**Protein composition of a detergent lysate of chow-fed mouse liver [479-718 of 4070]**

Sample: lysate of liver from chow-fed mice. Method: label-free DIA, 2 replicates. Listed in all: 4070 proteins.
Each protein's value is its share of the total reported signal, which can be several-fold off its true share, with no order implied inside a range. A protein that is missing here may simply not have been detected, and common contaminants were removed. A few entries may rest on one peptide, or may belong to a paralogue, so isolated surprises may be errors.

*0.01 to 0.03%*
  Abcd3 (ATP-binding cassette sub-family D member 3)
  Acadsb (Short/branched chain specific acyl-CoA dehydrogenase, mitochondrial)
  Acat2 (Acetyl-CoA acetyltransferase, cytosolic)
  Acp1 (Low molecular weight phosphotyrosine protein phosphatase)
  Acsl5 (Long-chain-fatty-acid--CoA ligase 5)
  Acsl6 (Long-chain-fatty-acid--CoA ligase 6)
  Acsm3 (Acyl-coenzyme A synthetase ACSM3, mitochondrial)
  Actr2 (Actin-related protein 2)
  Actr3 (Actin-related protein 3)
  Acy3 (N-acyl-aromatic-L-amino acid amidohydrolase (carboxylate-forming))
  Adar (Double-stranded RNA-specific adenosine deaminase)
  Adi1 (Acireductone dioxygenase)
  Ahsa1 (Activator of 90 kDa heat shock protein ATPase homolog 1)
  Aifm1 (Apoptosis-inducing factor 1, mitochondrial)
  Ak4 (Adenylate kinase 4, mitochondrial)
  Akr1c12
  Aldoa (Fructose-bisphosphate aldolase A)
  Amt (Aminomethyltransferase, mitochondrial)
  Anp32a (Acidic leucine-rich nuclear phosphoprotein 32 family member A)
  Anxa7 (Annexin A7)
  Apoc1 (Apolipoprotein C-I)
  Arpc3 (Actin-related protein 2/3 complex subunit 3)
  Arpc4 (Actin-related protein 2/3 complex subunit 4)
  Arpc5 (Actin-related protein 2/3 complex subunit 5)
  As3mt (Arsenite methyltransferase)
  Asgr1 (Asialoglycoprotein receptor 1)
  Aspg (60 kDa lysophospholipase)
  Atic (Bifunctional purine biosynthesis protein ATIC)
  Bbox1 (Gamma-butyrobetaine dioxygenase)
  Bpnt1 (3'(2'),5'-bisphosphate nucleotidase 1)
  Ca5a (Carbonic anhydrase 5A, mitochondrial)
  Cacna2d3 (Voltage-dependent calcium channel subunit alpha-2/delta-3)
  Cand1 (Cullin-associated NEDD8-dissociated protein 1)
  Canx (Calnexin)
  Capza2 (F-actin-capping protein subunit alpha-2)
  Capzb (F-actin-capping protein subunit beta)
  Cbln4 (Cerebellin-4)
  Ccs (Copper chaperone for superoxide dismutase)
  Cct2 (T-complex protein 1 subunit beta)
  Cct5 (T-complex protein 1 subunit epsilon)
  Cct6a (T-complex protein 1 subunit zeta)
  Cdc42 (Cell division control protein 42 homolog)
  Ces2c (Acylcarnitine hydrolase)
  Cfl2 (Cofilin-2)
  Clpp (ATP-dependent Clp protease proteolytic subunit, mitochondrial)
  Clybl (Citramalyl-CoA lyase, mitochondrial)
  Cndp2 (Cytosolic non-specific dipeptidase)
  Copb2 (Coatomer subunit beta')
  Coq9 (Ubiquinone biosynthesis protein COQ9, mitochondrial)
  Cox7c (Cytochrome c oxidase subunit 7C, mitochondrial)
  Cpox (Oxygen-dependent coproporphyrinogen-III oxidase, mitochondrial)
  Cstb (Cystatin-B)
  Ctsa (Lysosomal protective protein)
  Ctsc (Dipeptidyl peptidase 1)
  Ctsd (Cathepsin D)
  Cuta (Protein CutA)
  Cyc1 (Cytochrome c1, heme protein, mitochondrial)
  Cyp1a2 (Cytochrome P450 1A2)
  Cyp2a5 (Cytochrome P450 2A5)
  Cyp2c23 (Cytochrome P450 2C44)
  Cyp2c37 (Cytochrome P450 2C37)
  Cyp2c54 (Cytochrome P450 2C54)
  Cyp2d22
  Cyp2d34
  Dctn1 (Dynactin subunit 1)
  Ddi2 (Protein DDI1 homolog 2)
  Dhdh (Trans-1,2-dihydrobenzene-1,2-diol dehydrogenase)
  Dnpep (Aspartyl aminopeptidase)
  Dpysl2 (Dihydropyrimidinase-related protein 2)
  Eci2 (Enoyl-CoA delta isomerase 2)
  Ehd3 (EH domain-containing protein 3)
  Eif3a (Eukaryotic translation initiation factor 3 subunit A)
  Eif6 (Eukaryotic translation initiation factor 6)
  Endog (Endonuclease G, mitochondrial)
  Entpd5 (Ectonucleoside triphosphate diphosphohydrolase 5)
  Erp44 (Endoplasmic reticulum resident protein 44)
  Etnppl (Ethanolamine-phosphate phospho-lyase)
  Fabp2 (Fatty acid-binding protein, intestinal)
  Fabp5 (Fatty acid-binding protein 5)
  Fahd1 (Oxaloacetate tautomerase FAHD1, mitochondrial)
  Fdps (Farnesyl pyrophosphate synthase)
  Fdxr (NADPH:adrenodoxin oxidoreductase, mitochondrial)
  Fech (Ferrochelatase, mitochondrial)
  Fga (Fibrinogen alpha chain)
  Fgb (Fibrinogen beta chain)
  Fkbp1a (Peptidyl-prolyl cis-trans isomerase FKBP1A)
  Galk1 (Galactokinase)
  Gckr (Glucokinase regulatory protein)
  Gcsh (Glycine cleavage system H protein, mitochondrial)
  Gldc (Glycine dehydrogenase (decarboxylating), mitochondrial)
  Glod4 (Glyoxalase domain-containing protein 4)
  Glrx5 (Glutaredoxin-related protein 5, mitochondrial)
  Gm4952 (Glycine N-acyltransferase-like protein)
  Gpi (Glucose-6-phosphate isomerase)
  Grn (Progranulin)
  Grpel1 (GrpE protein homolog 1, mitochondrial)
  Gsr (Glutathione reductase, mitochondrial)
  Gstm2 (Glutathione S-transferase Mu 2)
  Gstt3 (Glutathione S-transferase theta-3)
  H6pd (GDH/6PGL endoplasmic bifunctional protein)
  Hao1 (2-Hydroxyacid oxidase 1)
  Hmgb1 (High mobility group protein B1)
  Hpx (Hemopexin)
  Hspa4 (Heat shock 70 kDa protein 4)
  Ide (Insulin-degrading enzyme)
  Idh3a (Isocitrate dehydrogenase [NAD] subunit alpha, mitochondrial)
  Idi1 (Isopentenyl-diphosphate Delta-isomerase 1)
  Ido2 (Indoleamine 2,3-dioxygenase 2)
  Iigp1 (Interferon-inducible GTPase 1)
  Iyd (Iodotyrosine deiodinase 1)
  Kpnb1 (Importin subunit beta-1)
  Krt18 (Keratin, type I cytoskeletal 18)
  Kyat1 (Kynurenine--oxoglutarate transaminase 1)
  Lasp1 (LIM and SH3 domain protein 1)
  Lgals1 (Galectin-1)
  Lipa (Lysosomal acid lipase/cholesteryl ester hydrolase)
  Lman1 (Protein ERGIC-53)
  Lrg1
  Lrpprc (Leucine-rich PPR motif-containing protein, mitochondrial)
  Lrrc59 (Leucine-rich repeat-containing protein 59)
  Lta4h (Leukotriene A-4 hydrolase)
  Macrod1 (ADP-ribose glycohydrolase MACROD1)
  Maob (Amine oxidase [flavin-containing] B)
  Mccc1 (Methylcrotonoyl-CoA carboxylase subunit alpha, mitochondrial)
  Mccc2 (Methylcrotonoyl-CoA carboxylase beta chain, mitochondrial)
  Mgll (Monoglyceride lipase)
  Mtarc2 (Mitochondrial amidoxime reducing component 2)
  Mtpn (Myotrophin)
  Mug1 (Murinoglobulin-1)
  Mvp (Major vault protein)
  Myh9 (Myosin-9)
  Nadk2 (NAD kinase 2, mitochondrial)
  Ndufa13 (NADH dehydrogenase [ubiquinone] 1 alpha subcomplex subunit 13)
  Ndufb10 (NADH dehydrogenase [ubiquinone] 1 beta subcomplex subunit 10)
  Ndufs3 (NADH dehydrogenase [ubiquinone] iron-sulfur protein 3, mitochondrial)
  Ndufs8 (NADH dehydrogenase [ubiquinone] iron-sulfur protein 8, mitochondrial)
  Nedd8 (Ubiquitin-like protein NEDD8)
  Nsdhl (Sterol-4-alpha-carboxylate 3-dehydrogenase, decarboxylating)
  Ogdh (2-oxoglutarate dehydrogenase complex component E1)
  Oplah (5-oxoprolinase)
  Pcbp2 (Poly(rC)-binding protein 2)
  Pdcd6ip (Programmed cell death 6-interacting protein)
  Pdhx (Pyruvate dehydrogenase protein X component, mitochondrial)
  Pdxk (Pyridoxal kinase)
  Pgd (6-phosphogluconate dehydrogenase, decarboxylating)
  Phb2 (Prohibitin-2)
  Pls3 (Plastin-3)
  Ppp2r1a (Serine/threonine-protein phosphatase 2A 65 kDa regulatory subunit A alpha isoform)
  Ppt1 (Palmitoyl-protein thioesterase 1)
  Prdx4 (Peroxiredoxin-4)
  Prep (Prolyl endopeptidase)
  Prkcsh (Glucosidase 2 subunit beta)
  Psma2 (Proteasome subunit alpha type-2)
  Psma5 (Proteasome subunit alpha type-5)
  Psma6 (Proteasome subunit alpha type-6)
  Psma7 (Proteasome subunit alpha type-7)
  Psmb1 (Proteasome subunit beta type-1)
  Psmb3 (Proteasome subunit beta type-3)
  Psmb7 (Proteasome subunit beta type-7)
  Psmc1 (26S proteasome regulatory subunit 4)
  Psmc3 (26S proteasome regulatory subunit 6A)
  Psmd13 (26S proteasome non-ATPase regulatory subunit 13)
  Psmd6 (26S proteasome non-ATPase regulatory subunit 6)
  Psmd8 (26S proteasome non-ATPase regulatory subunit 8)
  Pter (N-acetyltaurine hydrolase)
  Ptgr2 (Prostaglandin reductase 2)
  Pura (Transcriptional activator protein Pur-alpha)
  Rab10 (Ras-related protein Rab-10)
  Rdx (Radixin)
  Rmdn1 (Regulator of microtubule dynamics protein 1)
  Rpl11 (Large ribosomal subunit protein uL5)
  Rpl13 (Large ribosomal subunit protein eL13)
  Rpl14 (Large ribosomal subunit protein eL14)
  Rpl15 (Large ribosomal subunit protein eL15)
  Rpl18 (Large ribosomal subunit protein eL18)
  Rpl21 (Large ribosomal subunit protein eL21)
  Rpl23 (Large ribosomal subunit protein uL14)
  Rpl23a (Large ribosomal subunit protein uL23)
  Rpl24 (Large ribosomal subunit protein eL24)
  Rpl27 (Large ribosomal subunit protein eL27)
  Rpl28 (Large ribosomal subunit protein eL28)
  Rpl3 (Large ribosomal subunit protein uL3)
  Rpl31 (Large ribosomal subunit protein eL31)
  Rpl34 (Large ribosomal subunit protein eL34)
  Rpl5 (Large ribosomal subunit protein uL18)
  Rpl7 (Large ribosomal subunit protein uL30)
  Rpl7a (Large ribosomal subunit protein eL8)
  Rpl8 (Large ribosomal subunit protein uL2)
  Rplp0 (Large ribosomal subunit protein uL10)
  Rps11 (Small ribosomal subunit protein uS17)
  Rps15 (Small ribosomal subunit protein uS19)
  Rps16 (Small ribosomal subunit protein uS9)
  Rps17 (Small ribosomal subunit protein eS17)
  Rps19 (Small ribosomal subunit protein eS19)
  Rps2 (Small ribosomal subunit protein uS5)
  Rps23 (Small ribosomal subunit protein uS12)
  Rps26 (Small ribosomal subunit protein eS26)
  Rps4x (Small ribosomal subunit protein eS4)
  Rps6 (Small ribosomal subunit protein eS6)
  Scpep1 (Retinoid-inducible serine carboxypeptidase)
  Sec23a (Protein transport protein Sec23A)
  Sec31a (Protein transport protein Sec31A)
  Senp6 (Sentrin-specific protease 6)
  Serpina3k (Serine protease inhibitor A3K)
  Shpk (Sedoheptulokinase)
  Slc25a13 (Electrogenic aspartate/glutamate antiporter SLC25A13, mitochondrial)
  Slc27a2 (Long-chain fatty acid transport protein 2)
  Slc9a3r1
  Snx5 (Sorting nexin-5)
  Srm (Spermidine synthase)
  Tango2 (Transport and Golgi organization 2 homolog)
  Tcp1 (T-complex protein 1 subunit alpha)
  Tgm2 (Protein-glutamine gamma-glutamyltransferase 2)
  Timm8a1 (Mitochondrial import inner membrane translocase subunit Tim8 A)
  Tln1 (Talin-1)
  Tpp1 (Tripeptidyl-peptidase 1)
  Tpt1 (Translationally-controlled tumor protein)
  Tuba1c (Tubulin alpha-1C chain)
  Txndc17 (Thioredoxin domain-containing protein 17)
  Txndc5 (Thioredoxin domain-containing protein 5)
  Txnl1 (Thioredoxin-like protein 1)
  Txnrd1 (Thioredoxin reductase 1, cytoplasmic)
  Ube2l3 (Ubiquitin-conjugating enzyme E2 L3)
  Ufm1 (Ubiquitin-fold modifier 1)
  Ugt1a6b
  Ugt2a3 (UDP-glucuronosyltransferase 2A3)
  Ugt2b34
  Uqcr10 (Cytochrome b-c1 complex subunit 9)
  Uqcr11 (Cytochrome b-c1 complex subunit 10)
  Uqcrc2 (Cytochrome b-c1 complex subunit 2, mitochondrial)
  Uqcrfs1 (Cytochrome b-c1 complex subunit Rieske, mitochondrial)
  Uqcrq (Cytochrome b-c1 complex subunit 8)
  Urad (2-oxo-4-hydroxy-4-carboxy-5-ureidoimidazoline decarboxylase)
  Urod (Uroporphyrinogen decarboxylase)
  Usp5 (Ubiquitin carboxyl-terminal hydrolase 5)
  Vwa8 (von Willebrand factor A domain-containing protein 8)
  Wdr1 (WD repeat-containing protein 1)
  Xdh (Xanthine dehydrogenase/oxidase)
  Ywhab (14-3-3 protein beta/alpha)
  Ywhaq (14-3-3 protein theta)